# Proteins biotinylated in tyrosine hydroxylase-expressing neurons of the mouse brainstem, TurboID mice versus wild type

Mice carrying TH-Cre and a Cre-dependent TurboID allele express a promiscuous biotin ligase only in tyrosine hydroxylase-positive, catecholaminergic neurons such as those of the locus coeruleus. This tags the proteins of those cells with biotin, which were then captured from brainstem lysates on streptavidin beads. The same capture from wild-type mice without TurboID measures background binding. The TurboID mice had received a viral vector in the locus coeruleus expressing either EYFP or P364S mutant human tau, and both kinds are counted together here.

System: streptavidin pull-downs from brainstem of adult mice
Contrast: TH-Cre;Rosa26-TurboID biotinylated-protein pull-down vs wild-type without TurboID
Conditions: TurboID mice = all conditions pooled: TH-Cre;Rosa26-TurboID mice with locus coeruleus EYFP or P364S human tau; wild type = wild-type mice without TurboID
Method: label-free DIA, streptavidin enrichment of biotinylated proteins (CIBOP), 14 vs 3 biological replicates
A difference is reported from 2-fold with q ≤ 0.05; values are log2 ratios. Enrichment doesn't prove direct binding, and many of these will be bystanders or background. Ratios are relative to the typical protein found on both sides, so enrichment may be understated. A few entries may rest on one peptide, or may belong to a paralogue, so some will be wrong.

Of 4121 proteins compared, 204 were enriched.

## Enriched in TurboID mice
Gene	Protein name	Log2 fold change	Consistent replicates
Sncb	Beta-synuclein	+5.2	14/14
Eif4b	Eukaryotic translation initiation factor 4B	+4.8	14/14
Map2	Microtubule-associated protein 2	+4.7	14/14
C2cd4c	C2 calcium-dependent domain-containing protein 4C	+4.6	14/14
Agfg1	Arf-GAP domain and FG repeat-containing protein 1	+4.4	14/14
Map6	Microtubule-associated protein 6	+4.3	14/14
Mapt	Microtubule-associated protein tau	+4.3	14/14
Snca	Alpha-synuclein	+4.1	14/14
Gprin1	G protein-regulated inducer of neurite outgrowth 1	+4.1	14/14
Hap1	Huntingtin-associated protein 1	+3.5	14/14
Ncam1	Neural cell adhesion molecule 1	+3.4	14/14
Basp1	Brain acid soluble protein 1	+3.4	14/14
Cep170	Centrosomal protein of 170 kDa	+3.4	14/14
Sorbs1	Sorbin and SH3 domain-containing protein 1	+3.1	14/14
Srcin1	SRC kinase signaling inhibitor 1	+3.0	14/14
Bsn	Protein bassoon	+3.0	14/14
Eps15l1	Epidermal growth factor receptor substrate 15-like 1	+2.8	14/14
Dmtn	Dematin	+2.7	14/14
Synrg	Synergin gamma	+2.7	14/14
Pclo	Protein piccolo	+2.6	14/14
Plppr3	Phospholipid phosphatase-related protein type 3	+2.6	14/14
Cttn	Src substrate cortactin	+2.5	14/14
Atxn2l	Ataxin-2-like protein	+2.5	14/14
Map1a	Microtubule-associated protein 1A	+2.4	14/14
Wasl	Actin nucleation-promoting factor WASL	+2.4	14/14
Ablim2	Actin-binding LIM protein 2	+2.3	14/14
Amph	Amphiphysin	+2.3	14/14
Tppp3	Tubulin polymerization-promoting protein family member 3	+2.3	14/14
Cplx2	Complexin-2	+2.2	14/14
Map7d2	MAP7 domain-containing protein 2	+2.2	14/14
Bin1	Myc box-dependent-interacting protein 1	+2.2	14/14
Slc18a2	Synaptic vesicular amine transporter	+2.1	14/14
Akap12	A-kinase anchor protein 12	+2.1	14/14
Nudc	Nuclear migration protein nudC	+2.1	14/14
Numbl	Numb-like protein	+2.1	14/14
Nup214	Nuclear pore complex protein Nup214	+2.1	14/14
Nacad	NAC-alpha domain-containing protein 1	+2.0	14/14
Stim1	Stromal interaction molecule 1	+2.0	14/14
Dbn1	Drebrin	+1.9	14/14
Map7	Ensconsin	+1.9	14/14
Clip2	CAP-Gly domain-containing linker protein 2	+1.9	14/14
Dctn2	Dynactin subunit 2	+1.9	14/14
Dbnl	Drebrin-like protein	+1.9	14/14
Igbp1	Immunoglobulin-binding protein 1	+1.8	14/14
Apbb1ip	Amyloid beta A4 precursor protein-binding family B member 1-interacting protein	+1.8	14/14
Calb2	Calretinin	+1.8	14/14
Panx2	Pannexin-2	+1.8	14/14
Neo1	Neogenin	+1.7	14/14
Sirpa	Tyrosine-protein phosphatase non-receptor type substrate 1	+1.7	14/14
Pcp4l1	Purkinje cell protein 4-like protein 1	+1.7	14/14
Ehbp1	EH domain-binding protein 1	+1.7	14/14
Itsn1	Intersectin-1	+1.7	14/14
Septin3	Neuronal-specific septin-3	+1.7	14/14
Txn	Thioredoxin	+1.6	14/14
Mtfr1l	Mitochondrial fission regulator 1-like	+1.6	14/14
Lrrc7	Leucine-rich repeat-containing protein 7	+1.6	14/14
Palm	Paralemmin-1	+1.6	14/14
Strn	Striatin	+1.5	14/14
Elfn1	Protein ELFN1	+1.5	14/14
Ablim1	Actin-binding LIM protein 1	+1.5	14/14
Slc7a14	Solute carrier family 7 member 14	+1.5	14/14
Rab11fip5	Rab11 family-interacting protein 5	+1.5	14/14
Epb41l1	Band 4.1-like protein 1	+1.5	14/14
Mical3	[F-actin]-monooxygenase MICAL3	+1.5	14/14
Upf1	Regulator of nonsense transcripts 1	+1.5	14/14
Ppp1r9b	Neurabin-2	+1.4	14/14
Shroom2	Protein Shroom2	+1.4	14/14
Aatk	Serine/threonine-protein kinase LMTK1	+1.4	14/14
Pea15	Astrocytic phosphoprotein PEA-15	+1.4	14/14
Lypla2	Acyl-protein thioesterase 2	+1.4	14/14
Arhgap21	Rho GTPase-activating protein 21	+1.4	14/14
Map4	Microtubule-associated protein 4	+1.4	14/14
Sh3gl2	Endophilin-A1	+1.3	14/14
Elfn2	Protein phosphatase 1 regulatory subunit 29	+1.3	14/14
Crip2	Cysteine-rich protein 2	+1.3	14/14
Gpr158	Metabotropic glycine receptor	+1.3	14/14
Coro7	Coronin-7	+1.3	14/14
Pak2	Serine/threonine-protein kinase PAK 2	+1.3	14/14
Baiap2	BAR/IMD domain-containing adapter protein 2	+1.3	14/14
Sgip1	SH3-containing GRB2-like protein 3-interacting protein 1	+1.3	14/14
Map1b	Microtubule-associated protein 1B	+1.3	14/14
Scyl2	SCY1-like protein 2	+1.2	14/14
Gabrb1	Gamma-aminobutyric acid receptor subunit beta-1	+1.2	14/14
Caskin1	Caskin-1	+1.2	14/14
Rtn3	Reticulon-3	+1.2	14/14
Prkar2b	cAMP-dependent protein kinase type II-beta regulatory subunit	+1.2	14/14
Nav1	Neuron navigator 1	+1.2	14/14
Psd3	PH and SEC7 domain-containing protein 3	+1.2	14/14
Epn2	Epsin-2	+1.2	14/14
Zyx	Zyxin	+1.2	14/14
Mtss2	Protein MTSS 2	+1.2	14/14
Serbp1	SERPINE1 mRNA-binding protein 1	+1.2	14/14
Eef1b	Elongation factor 1-beta	+1.2	14/14
Cplx1	Complexin-1	+1.2	14/14
Cacna1b	Voltage-dependent N-type calcium channel subunit alpha-1B	+1.2	14/14
Grm7	Metabotropic glutamate receptor 7	+1.1	14/14
Dlgap3	Disks large-associated protein 3	+1.1	14/14
Strn3	Striatin-3	+1.1	14/14
Adcy1	Adenylate cyclase type 1	+1.1	14/14
Cbarp	Voltage-dependent calcium channel beta subunit-associated regulatory protein	+1.1	14/14
Git1	ARF GTPase-activating protein GIT1	+1.1	14/14
Tppp	Tubulin polymerization-promoting protein	+1.1	14/14
Eef1d	Elongation factor 1-delta	+1.1	14/14
Arhgap35	Rho GTPase-activating protein 35	+1.1	14/14
Fkbp15	FK506-binding protein 15	+1.1	14/14
Dlgap4	Disks large-associated protein 4	+1.1	14/14
Stmn2	Stathmin-2	+1.1	7/7
Mpp1	55 kDa erythrocyte membrane protein	+1.1	14/14
Spart	Spartin	+1.0	14/14
Kcnq2	Potassium voltage-gated channel subfamily KQT member 2	+1.0	14/14
Cnr1	Cannabinoid receptor 1	+1.0	14/14
Ranbp2	E3 SUMO-protein ligase RanBP2	+1.0	14/14
Vwa5b1	von Willebrand factor A domain-containing protein 5B1	+1.0	14/14
Gap43	Neuromodulin	+1.0	14/14
Scn2a	Sodium channel protein type 2 subunit alpha	+1.0	14/14
Stmn1	Stathmin	+1.0	14/14
Fam171a2	Protein FAM171A2	+1.0	14/14
Ppp1r12a	Protein phosphatase 1 regulatory subunit 12A	+1.0	14/14
Aqp4	Aquaporin-4	+1.0	14/14
Rtn4	Reticulon-4	+1.0	14/14
Dlg2	Disks large homolog 2	+1.0	14/14
Gga1	ADP-ribosylation factor-binding protein GGA1	+1.0	14/14
Ciapin1	Anamorsin	+1.0	14/14

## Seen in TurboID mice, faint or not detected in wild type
Symbol	Protein	Replicates detected
Sncg	Gamma-synuclein	14/14
Gripap1	GRIP1-associated protein 1	14/14
Scamp5	Secretory carrier-associated membrane protein 5	14/14
Shank2	SH3 and multiple ankyrin repeat domains protein 2	14/14
Begain	Brain-enriched guanylate kinase-associated protein	14/14
Clptm1l	Lipid scramblase CLPTM1L	14/14
Mrtfb	Myocardin-related transcription factor B	14/14
Edc3	Enhancer of mRNA-decapping protein 3	14/14
Cep170b	Centrosomal protein of 170 kDa protein B	14/14
Nck1	SH2/SH3 adapter protein Nck1	14/14
Shtn1	Shootin-1	14/14
Slc6a2	Sodium-dependent noradrenaline transporter	14/14
Gprin3	G protein-regulated inducer of neurite outgrowth 3	14/14
Ppp1r2	Protein phosphatase inhibitor 2	14/14
Tnks1bp1	182 kDa tankyrase-1-binding protein	14/14
Strn4	Striatin-4	14/14
Clip1	CAP-Gly domain-containing linker protein 1	14/14
Rab22a	Ras-related protein Rab-22A	13/14
Clint1	Clathrin interactor 1	14/14
Snap29	Synaptosomal-associated protein 29	13/14
Washc2	WASH complex subunit 2	14/14
Cast	Calpastatin	14/14
Idi1	Isopentenyl-diphosphate Delta-isomerase 1	12/14
Rnf214	RING finger protein 214	14/14
Wnk3	Serine/threonine-protein kinase WNK3	14/14
Plekha6	Pleckstrin homology domain-containing family A member 6	14/14
Tmcc2	Transmembrane and coiled-coil domains protein 2	12/14
Shank3	SH3 and multiple ankyrin repeat domains protein 3	14/14
Emd	Emerin	14/14
Pakap	PALM2-AKAP2 fusion protein	14/14
Tdrp	Testis development-related protein	14/14
Synm	Synemin	14/14
Abca7	ATP-binding cassette sub-family A member 7	13/14
Lzic	Protein LZIC	12/14
Mcam	Cell surface glycoprotein MUC18	12/14
Ubfd1	Ubiquitin domain-containing protein UBFD1	14/14
Abi2	Abl interactor 2	14/14
Btbd8	BTB/POZ domain-containing protein 8	14/14
Lysmd2	LysM and putative peptidoglycan-binding domain-containing protein 2	14/14
Vangl2	Vang-like protein 2	14/14
Ubap2l	Ubiquitin-associated protein 2-like	14/14
Reps2	RalBP1-associated Eps domain-containing protein 2	14/14
Akap5	A-kinase anchor protein 5	13/14
Prrc2a	Protein PRRC2A	14/14
Tmod2	Tropomodulin-2	14/14
Stam	Signal transducing adapter molecule 1	14/14
Slc46a2	Solute carrier family 46 member 2	13/14
Sh3gl1	Endophilin-A2	12/14
Jpt1	Jupiter microtubule associated homolog 1	14/14
Phactr1	Phosphatase and actin regulator 1	14/14
Snx30	Sorting nexin-30	13/14
Jpt2	Jupiter microtubule associated homolog 2	14/14
Luzp1	Leucine zipper protein 1	14/14
Ncoa7	Nuclear receptor coactivator 7	14/14
Dbh	Dopamine beta-hydroxylase	13/14
Slc39a6	Zinc transporter ZIP6	14/14
Sh3kbp1	SH3 domain-containing kinase-binding protein 1	14/14
Rabep1	Rab GTPase-binding effector protein 1	14/14
Chrm2	Muscarinic acetylcholine receptor M2	14/14
Ensa	Alpha-endosulfine	14/14
Hdhd3	Haloacid dehalogenase-like hydrolase domain-containing protein 3	13/14
Ppp1r1b	Protein phosphatase 1 regulatory subunit 1B	12/14
Erc2	ERC protein 2	14/14
Golga7	Golgin subfamily A member 7	12/14
Arl15	ADP-ribosylation factor-like protein 15	14/14
Ndel1	Nuclear distribution protein nudE-like 1	13/14
Adgrb1	Adhesion G protein-coupled receptor B1	13/14
Nrip2	Nuclear receptor-interacting protein 2	14/14
Cd2ap	CD2-associated protein	14/14
Slc6a7	Sodium-dependent proline transporter	14/14
Synpo	Synaptopodin	12/14
Frmpd4	FERM and PDZ domain-containing protein 4	12/14
Sbds	Ribosome maturation protein SBDS	13/14
Sh3glb1	Endophilin-B1	13/14
Homer1	Homer protein homolog 1	14/14
Gas7	Growth arrest-specific protein 7	13/14
Fam171b	Protein FAM171B	14/14
Necab1	N-terminal EF-hand calcium-binding protein 1	13/14
Tgoln1	Trans-Golgi network integral membrane protein 1	14/14
Pnpo	Pyridoxine-5'-phosphate oxidase	12/14
Ablim3	Actin-binding LIM protein 3	13/14

The noradrenaline transporter Slc6a2 and dopamine beta-hydroxylase were found only in the TurboID pull-downs and not detected in the wild-type background, which confirms labelling of noradrenergic neurons. Many of the enriched proteins are neuronal cytoskeletal and presynaptic proteins, including synucleins, Map2, Map6, bassoon, piccolo and complexin-2. Part of the tau signal may come from the virally expressed human tau in some of the mice, since mouse and human tau share peptides.